Mycobacterium tuberculosis adhD – Putative alcohol dehydrogenase D [P9WQB9]

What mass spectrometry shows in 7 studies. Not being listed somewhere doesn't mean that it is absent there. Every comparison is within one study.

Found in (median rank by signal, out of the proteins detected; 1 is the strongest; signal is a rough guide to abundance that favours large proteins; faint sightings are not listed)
cultured cells	no. 470 of 2100 (5 studies, 230 to 700)

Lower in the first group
Mycobacterium tuberculosis H37Ra cells grown in 7H9 medium with OADC | corramycin (0.125x MIC, 5 d) vs DMSO | 1.6-fold (n=4)
culture supernatant of Mycobacterium tuberculosis | streptomycin and telaprevir vs streptomycin alone | 1.8-fold (n=3)